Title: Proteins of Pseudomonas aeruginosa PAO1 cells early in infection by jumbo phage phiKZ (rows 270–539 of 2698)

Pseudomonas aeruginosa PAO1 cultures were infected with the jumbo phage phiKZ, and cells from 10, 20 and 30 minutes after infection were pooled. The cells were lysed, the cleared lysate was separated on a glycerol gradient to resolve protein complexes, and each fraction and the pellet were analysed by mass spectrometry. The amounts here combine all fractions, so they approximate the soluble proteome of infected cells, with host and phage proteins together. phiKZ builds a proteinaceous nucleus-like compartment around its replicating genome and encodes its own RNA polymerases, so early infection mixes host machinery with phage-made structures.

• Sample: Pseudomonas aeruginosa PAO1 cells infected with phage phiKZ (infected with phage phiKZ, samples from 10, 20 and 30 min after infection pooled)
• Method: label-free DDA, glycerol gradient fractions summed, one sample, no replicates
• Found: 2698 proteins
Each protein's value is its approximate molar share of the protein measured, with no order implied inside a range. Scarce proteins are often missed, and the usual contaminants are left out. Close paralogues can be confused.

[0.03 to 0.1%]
• accD Acetyl-coenzyme A carboxylase carboxyl transferase subunit beta [Q9HZA7]
• algC Phosphomannomutase/phosphoglucomutase [P26276]
• aspA Aspartate ammonia-lyase [Q9HTD7]
• atpB ATP synthase subunit a [Q9HT14]
• betB NAD/NADP-dependent betaine aldehyde dehydrogenase [Q9HTJ1]
• crc Exodeoxyribonuclease III [G3XDB0]
• cysI Sulfite reductase [Q9I2Q7]
• dacC Serine-type D-Ala-D-Ala carboxypeptidase [G3XD74]
• dxs 1-deoxy-D-xylulose-5-phosphate synthase [Q9KGU7]
• eno Enolase [Q9HXZ5]
• fadD1 Long-chain-fatty-acid--CoA ligase [Q9HYU4]
• fbp Fructose-1,6-bisphosphatase class 1 [Q9HU73]
• fur Ferric uptake regulation protein [Q03456]
• gap Glyceraldehyde-3-phosphate dehydrogenase [P27726]
• gatA Glutamyl-tRNA(Gln) amidotransferase subunit A [Q9HVT8]
• gdhB NAD-specific glutamate dehydrogenase [Q9HZE0]
• glcB Malate synthase G [Q9I636]
• glmM Phosphoglucosamine mutase [Q9HV50]
• glpD Glycerol-3-phosphate dehydrogenase [P52111]
• glyS Glycine--tRNA ligase beta subunit [Q9I7B8]
• gyrB DNA gyrase subunit B [Q9I7C2]
• hisD Histidinol dehydrogenase [Q9HVW9]
• hisG ATP phosphoribosyltransferase [Q9HVW8]
• hldE Bifunctional protein HldE [Q9HUG9]
• hom Homoserine dehydrogenase [P29365]
• ilvH Acetolactate synthase small subunit [Q9HVA1]
• infC Translation initiation factor IF-3 [Q9I0A0]
• katA Catalase A [O52762]
• lepA Elongation factor 4 [Q9I5G8]
• ltaE Low specificity L-threonine aldolase [Q9HTF1]
• metZ O-succinylhomoserine sulfhydrylase [P55218]
• nudJ Phosphatase NudJ [Q9I0L3]
• opgG Glucans biosynthesis protein G [Q9HUA5]
• PA0122 Hemolysin [Q9I710]
• PA0506 Probable acyl-CoA dehydrogenase [Q9I612]
• PA0943 Dehydrogenase [Q9I515]
• PA1053 Rick_17kDa_Anti domain-containing protein [Q9I4S1]
• PA1750 Phospho-2-dehydro-3-deoxyheptonate aldolase [Q9I2Y7]
• PA2735 Site-specific DNA-methyltransferase (adenine-specific) [Q9I0A7]
• PA3940 Probable DNA binding protein [Q9HX76]
• PA4333 Fumarate hydratase class I [Q9HW68]
• PA5005 Probable carbamoyl transferase [Q9HUG0]
• PA5076 Probable binding protein component of ABC transporter [Q9HUA7]
• PA5312 Probable aldehyde dehydrogenase [Q9HTP2]
• pepA Cytosol aminopeptidase [O68822]
• pepN Aminopeptidase N [Q9HZC5]
• pepP Aminopeptidase P [Q9HTW6]
• pgk Phosphoglycerate kinase [Q9I5Y4]
• prlC Oligopeptidase A [Q9I765]
• prpC Citrate synthase [Q9I5E3]
• purC Phosphoribosylaminoimidazole-succinocarboxamide synthase [Q9I4W0]
• purD Phosphoribosylamine--glycine ligase [Q9HUV8]
• purU1 Formyltetrahydrofolate deformylase [Q9HW87]
• putA Bifunctional protein PutA [Q9I5F6]
• Q8SCL5 PHIKZ297
• Q8SCM4 PHIKZ288
• Q8SCM7 PHIKZ285
• Q8SCN2 PHIKZ280
• Q8SCP2 PHIKZ270
• Q8SCX4 dTMP kinase
• Q8SCY4 PHIKZ178
• Q8SCY5 PHIKZ177
• Q8SCY9 PHIKZ173
• Q8SCZ4 PHIKZ168
• Q8SD07 Ribonuclease H
• Q8SD39 PHIKZ123
• Q8SD44 PHIKZ118
• Q8SD76 PHIKZ086
• Q8SD80 PHIKZ082
• Q8SD82 PHIKZ080
• Q8SD83 PHIKZ079
• Q8SD84 PHIKZ078
• Q8SDB2 PHIKZ050
• rmlA Glucose-1-phosphate thymidylyltransferase [Q9HU22]
• secB Protein-export protein SecB [Q9HU56]
• sodB Superoxide dismutase [Fe] [P53641]
• spuC Putrescine--pyruvate aminotransferase [Q9I6J2]
• tolQ Tol-Pal system protein TolQ [P50598]
• topA DNA topoisomerase 1 [Q9HZJ5]
• tssC1 Type VI secretion system sheath protein TssC1 [Q9I748]
• upp Uracil phosphoribosyltransferase [Q9HVE6]
• wbpI UDP-2,3-diacetamido-2,3-dideoxy-D-glucuronate 2-epimerase [G3XD61]
• xpt Xanthine phosphoribosyltransferase [Q9HTQ6]

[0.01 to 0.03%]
• accA Acetyl-coenzyme A carboxylase carboxyl transferase subunit alpha [Q9HXZ2]
• accB Biotin carboxyl carrier protein of acetyl-CoA carboxylase [P37799]
• acnA Aconitate hydratase A [Q9I3F5]
• acsA1 Acetyl-coenzyme A synthetase 1 [Q9I558]
• ahpF Alkyl hydroperoxide reductase subunit F [Q9I6Z2]
• amiE Aliphatic amidase [P11436]
• aotJ L-arginine-binding protein [G3XD47]
• argF Ornithine carbamoyltransferase, anabolic [P11724]
• argJ Arginine biosynthesis bifunctional protein ArgJ [Q9HW04]
• bioA Adenosylmethionine-8-amino-7-oxononanoate aminotransferase [Q9I693]
• carA Carbamoyl phosphate synthase small chain [P38098]
• chiC Chitinase [Q9I1H5]
• cspA Major cold shock protein CspA [P95459]
• cysB Transcriptional regulator CysB [G3XCU6]
• cysK Cysteine synthase [Q9I0D3]
• cysM Cysteine synthase B [Q9I526]
• cysNC Bifunctional enzyme CysN/CysC [O50274]
• dadA1 D-amino acid dehydrogenase 1 [Q9HTQ0]
• deaD ATP-dependent RNA helicase DeaD [Q9I003]
• def Peptide deformylase [Q9I7A8]
• der GTPase Der [Q9HXJ8]
• dksA RNA polymerase-binding transcription factor DksA [G3XD14]
• dnaA Chromosomal replication initiator protein DnaA [Q9I7C5]
• era GTPase Era [Q9XCX8]
• fadB Fatty acid oxidation complex subunit alpha [Q9HZJ2]
• ffh Signal recognition particle protein [Q9HXP8]
• folE2 GTP cyclohydrolase 1 2 [Q9I351]
• fruR Fructose transport system repressor FruR [Q9HY54]
• ftsY Signal recognition particle receptor FtsY [Q9I6C1]
• galU UTP--glucose-1-phosphate uridylyltransferase [Q9I291]
• gcdH Glutaryl-CoA dehydrogenase [Q9I671]
• glmU Bifunctional protein GlmU [Q9HT22]
• glnK Nitrogen regulatory protein P-II 2 [Q9HTR6]
• gloA1 Lactoylglutathione lyase [Q9HY85]
• gltX Glutamate--tRNA ligase [Q9XCL6]
• gor Glutathione reductase [P23189]
• hemL Glutamate-1-semialdehyde 2,1-aminomutase [P48247]
• hflC Protein HflC [Q9HUM3]
• hscA Chaperone protein HscA homolog [Q51382]
• icmP Insulin-cleaving metalloproteinase outer membrane protein [Q9HW32]
• ilvA1 L-threonine dehydratase [Q9I6G0]
• ilvD Dihydroxy-acid dehydratase [Q9I6E0]
• infA Translation initiation factor IF-1 [P65116]
• ispB Octaprenyl-diphosphate synthase [Q9HVL5]
• ispG 4-hydroxy-3-methylbut-2-en-1-yl diphosphate synthase (flavodoxin) [Q9HXJ4]
• kdsD Arabinose 5-phosphate isomerase KdsD [Q9HVW0]
• L7SZ01 PHIKZ041.2
• L7SZ16 PHIKZ117.4
• L7SZ37 PHIKZ234.1
• L7T490 PHIKZ076.4
• L7T4C2 PHIKZ293.1
• leuA 2-isopropylmalate synthase [Q9HXK5]
• lpdV Dihydrolipoyl dehydrogenase [Q9I1L9]
• lptE LPS-assembly lipoprotein LptE [Q9HX32]
• lptH Lipopolysaccharide export system protein LptH [Q9HVV7]
• lpxD UDP-3-O-acylglucosamine N-acyltransferase [Q9HXY6]
• lysA Diaminopimelate decarboxylase [P19572]
• mexA Multidrug resistance protein MexA [P52477]
• mmsA Methylmalonate-semialdehyde dehydrogenase [acylating] [P28810]
• mnmG tRNA uridine 5-carboxymethylaminomethyl modification enzyme MnmG [Q9HT09]
• mqo1 Probable malate:quinone oxidoreductase 1 [Q9HYF4]
• mqo2 Probable malate:quinone oxidoreductase 2 [Q9HVF1]
• mscL Large-conductance mechanosensitive channel [Q9HVH7]
• mtnA Methylthioribose-1-phosphate isomerase [Q9HZ65]
• murC UDP-N-acetylmuramate--L-alanine ligase [Q9HW02]
• murD UDP-N-acetylmuramoylalanine--D-glutamate ligase [Q9HVZ9]
• nuoC NADH-quinone oxidoreductase subunit C/D [Q9I0J9]
• nuoG NADH-quinone oxidoreductase subunit G [Q9I0J6]
• nusB Transcription antitermination protein NusB [Q9HWX6]
• oprH PhoP/Q and low Mg2+ inducible outer membrane protein H1 [G3XD11]
• PA0400 Probable cystathionine gamma-lyase [Q9I6A0]
• PA0423 UPF0312 protein PA0423 [Q9I690]
• PA0449 HotDog ACOT-type domain-containing protein [Q9I669]
• PA0563 DUF805 domain-containing protein [Q9I5X3]
• PA0588 AAA_PrkA domain-containing protein [Q9I5U9]
• PA0604 Probable binding protein component of ABC transporter [Q9I5T4]
• PA0653 OsmC family protein [G3XDA4]
• PA0961 Probable cold-shock protein [Q9I4Z8]
• PA1069 Tetratricopeptide repeat protein [Q9I4Q5]
• PA1159 Probable cold-shock protein [Q9I4H8]
• PA1171 Probable transglycolase [Q9I4G6]
• PA1339 Amino acid ABC transporter ATP binding protein [Q9I405]
• PA1342 L-glutamate/L-aspartate-binding protein [Q9I402]
• PA1464 Probable purine-binding chemotaxis protein [G3XD72]
• PA1768 Zn_protease domain-containing protein [Q9I2X1]
• PA1833 Probable oxidoreductase [Q9I2R2]
• PA2044 Cysteine protease [Q9I271]
• PA2453 Lipoprotein YgdI/YgdR-like SH3-like domain-containing protein [Q9I129]
• PA2770 Uncharacterized isomerase PA2770 [Q9I073]
• PA2776 DAO domain-containing protein [Q9I067]
• PA2828 Probable aminotransferase [Q9I015]
• PA2854 YkuD domain-containing protein [Q9HZZ0]
• PA2927 Alpha/beta hydrolase [Q9HZS0]
• PA2953 Electron transfer flavoprotein-ubiquinone oxidoreductase [Q9HZP5]
• PA2957 Probable transcriptional regulator [Q9HZP1]
• PA3262 Peptidyl-prolyl cis-trans isomerase [Q9HYX8]
• PA3309 Usp domain-containing protein [Q9HYT5]
• PA3349 Probable chemotaxis protein [Q9HYP7]
• PA3641 Probable amino acid permease [Q9HXZ0]
• PA3647 Skp-like protein [Q9HXY5]
• PA3726 YaeQ family protein [Q9HXR6]
• PA3922 Uncharacterized protein PA3922 [Q9HX91]
• PA4317 Transmembrane protein [Q9HW84]
• PA4395 Cyclic di-GMP-binding protein PA4395 [Q9HW11]
• PA4454 MlaD domain-containing protein [Q9HVW3]
• PA4458 3-deoxy-D-manno-octulosonate 8-phosphate phosphatase KdsC [Q9HVV9]
• PA4461 Lipopolysaccharide export system ATP-binding protein LptB [Q9HVV6]
• PA4576 Endopeptidase La [Q9HVK8]
• PA4639 Lipoprotein [Q9HVF2]
• PA4686 Chromosome partitioning protein ParA [Q9HVA9]
• PA4960 Phosphoserine phosphatase [Q9HUK5]
• PA5130 Rhodanese domain-containing protein [Q9HU54]
• parC DNA topoisomerase 4 subunit A [Q9HUK1]
• pheA Bifunctional chorismate mutase/prephenate dehydratase [Q9HZ67]
• phhB Pterin-4-alpha-carbinolamine dehydratase [P43335]
• pmbA PmbA protein [Q9HVU9]
• pncB1 Nicotinate phosphoribosyltransferase 1 [Q9HUP4]
• polA DNA polymerase I [Q9HT80]
• ppiB Peptidyl-prolyl cis-trans isomerase [Q9I2U9]
• proB Glutamate 5-kinase [Q9HVL9]
• pssA CDP-diacylglycerol--serine O-phosphatidyltransferase [Q9HVA3]
• purK N5-carboxyaminoimidazole ribonucleotide synthase [P72158]
• purT Formate-dependent phosphoribosylglycinamide formyltransferase [Q9HXP3]
• pyrB Aspartate carbamoyltransferase catalytic subunit [Q59653]
• Q8SCK9 PHIKZ303
• Q8SCL8 PHIKZ294
• Q8SCM3 PHIKZ289
• Q8SCN3 PHIKZ279
• Q8SCP6 PHIKZ266
• Q8SCP8 PHIKZ264
• Q8SCR9 PHIKZ243
• Q8SCT0 PHIKZ232
• Q8SCV4 PHIKZ208
• Q8SCW0 PHIKZ202
• Q8SCW7 PHIKZ195
• Q8SCX9 PHIKZ183
• Q8SCY2 PHIKZ180
• Q8SD05 PHIKZ157
• Q8SD17 PHIKZ145
• Q8SD24 PHIKZ138
• Q8SD26 PHIKZ136
• Q8SD27 PHIKZ135
• Q8SD55 PHIKZ107
• Q8SD68 PHIKZ094
• Q8SD96 PHIKZ066
• Q8SD97 PHIKZ065
• Q8SDA6 PHIKZ056
• Q8SDC8 PHIKZ034
• Q8SDD0 PHIKZ032
• Q8SDD5 PHIKZ027
• Q8SDD6 PHIKZ026
• Q8SDE7 PHIKZ015
• Q8SDF3 PHIKZ009
• Q8SDF4 PHIKZ008
• Q8SDF5 PHIKZ007
• Q8SDF9 PHIKZ003
• Q8SDG0 PHIKZ002
• rapA RNA polymerase-associated protein RapA [Q9HYT6]
• rbfA Ribosome-binding factor A [Q9HV56]
• rbsK Ribokinase [Q9I2F4]
• ribA GTP cyclohydrolase-2 [Q9HWY1]
• rlmG Ribosomal RNA large subunit methyltransferase G [Q9HVH4]
• rluD Ribosomal large subunit pseudouridine synthase D [P33640]
• rmlC dTDP-4-dehydrorhamnose 3,5-epimerase [Q9HU21]
• rmlD dTDP-4-dehydrorhamnose reductase [Q9HU23]
• roxR RoxR [Q9HVS8]
• rpmE Large ribosomal subunit protein bL31 [Q9HUD0]
• secD Protein translocase subunit SecD [Q9HXI1]
• secF Protein translocase subunit SecF [Q9HXI2]
• secY Protein translocase subunit SecY [Q9HWF5]
• serC Phosphoserine aminotransferase [Q9HZ66]
• smpB SsrA-binding protein [Q9HV40]
• speA Biosynthetic arginine decarboxylase [Q9HUX1]
• speE2 Polyamine aminopropyltransferase 2 [Q9HV34]
• tal Transaldolase [Q9I047]
• thiI tRNA sulfurtransferase [Q9HU66]
• thrC Threonine synthase [P29363]
• thrH Phosphoserine phosphatase ThrH [Q9I2Y2]
• tolB Tol-Pal system protein TolB [P50601]
• trpE Anthranilate synthase component 1 [P20580]
• trpS Tryptophan--tRNA ligase [Q9HVX6]
• vfr cAMP-activated global transcriptional regulator Vfr [P55222]
• wbpD UDP-2-acetamido-3-amino-2,3-dideoxy-D-glucuronate N-acetyltransferase [G3XD01]
• wbpE UDP-2-acetamido-2-deoxy-3-oxo-D-glucuronate aminotransferase [Q9HZ76]
• ychF Ribosome-binding ATPase YchF [Q9HVC2]
• yidC Membrane protein insertase YidC [Q9HT06]
• zwf Glucose-6-phosphate 1-dehydrogenase [O68282]